## Hyperoxia versus room air in lungs of saline-treated female C57BL/6 mice

Saline-injected female C57BL/6 mice were housed in room air or in more than 95% oxygen, and their lungs were profiled by HILIC LC-MS in positive mode. Sustained hyperoxia floods the lung with reactive oxygen species, causing oxidative damage, inflammation and leaky alveoli.

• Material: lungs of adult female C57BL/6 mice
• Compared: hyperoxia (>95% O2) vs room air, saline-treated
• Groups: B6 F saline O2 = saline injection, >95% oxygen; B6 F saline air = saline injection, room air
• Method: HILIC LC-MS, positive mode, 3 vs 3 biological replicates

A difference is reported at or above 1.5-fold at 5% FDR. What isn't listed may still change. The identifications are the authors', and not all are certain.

Of 79 compounds tested, 19 were higher and 18 lower in “B6 F saline O2” than in “B6 F saline air”.

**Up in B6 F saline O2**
N-Acetylphenylalanine: 12x, 3/3 agree; Cortexolone: 10x, 3/3 agree; Allantoin: 5.5x, 3/3 agree; Sphinganine: 3.8x, 3/3 agree; 1-Methylhistidine: 3.5x, 3/3 agree; Histidine: 3.4x, 3/3 agree; Lysine: 3.3x, 3/3 agree; Phenylalanine: 3x, 3/3 agree; Creatinine: 2.6x, 3/3 agree; Proline: 2.6x, 3/3 agree; Oleic acid: 2.4x, 3/3 agree; Pantothenic acid: 2.3x, 3/3 agree.
gamma-Linolenic acid: 2.2x, 3/3 agree; N-Acetylaspartic acid: 2.1x, 3/3 agree; Riboflavin: 2x, 3/3 agree; Indole: 1.9x, 3/3 agree; Docosahexaenoic acid: 1.9x, 3/3 agree; CAR 12:0: 1.6x, 3/3 agree; Benzoic acid: 1.6x, 3/3 agree.

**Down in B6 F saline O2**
Dimethylbenzimidazole: 16x, 3/3 agree; Hippuric acid: 9.8x, 3/3 agree; Xanthine: 5.7x, 3/3 agree; Phenylethylamine: 4.7x, 3/3 agree; Trigonelline: 4.5x, 3/3 agree; Glycerophosphocholine: 4.1x, 3/3 agree; 2-Glycerophosphoric acid: 3x, 3/3 agree; Anserine: 2.3x, 3/3 agree; N-Acetylneuraminic acid: 2.1x, 3/3 agree; Serotonin: 2.1x, 3/3 agree; Nicotinamide: 2x, 3/3 agree; 2-Hydroxypyridine: 2x, 3/3 agree; Uracil: 1.8x, 3/3 agree; Hypoxanthine: 1.8x, 3/3 agree; Adenine: 1.7x, 3/3 agree.
Glutamic acid: 1.7x, 3/3 agree; Taurine: 1.6x, 3/3 agree; Adenosine: 1.6x, 3/3 agree.

The strongest decreases include hippuric acid, dimethylbenzimidazole and trigonelline, which derive from diet or gut microbes. Their fall may therefore reflect systemic effects of the exposure rather than lung metabolism alone. Increases in free amino acids, creatinine and allantoin are larger in this group than in hyperoxic males or aurothioglucose-treated females. The feature annotated as cortexolone has the same formula as corticosterone, the main rodent glucocorticoid.